Title: VWFA domain-containing protein (TCDM_05909) in Trypanosoma cruzi

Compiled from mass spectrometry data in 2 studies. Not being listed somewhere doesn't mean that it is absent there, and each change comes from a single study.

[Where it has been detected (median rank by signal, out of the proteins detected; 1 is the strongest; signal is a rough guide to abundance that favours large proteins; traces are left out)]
  cultured cells	#780 of 3400 (2 studies, 740 to 820)
  cultured cells (Trypanosoma cruzi with Rattus norvegicus)	#1200 of 3100 (1 study)

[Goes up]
  metacyclic trypomastigotes vs epimastigotes [Trypanosoma cruzi Sylvio X10 metacyclic trypomastigotes purified from culture vs Trypanosoma cruzi Sylvio X10 epimastigotes from axenic culture]: 2× (n=4)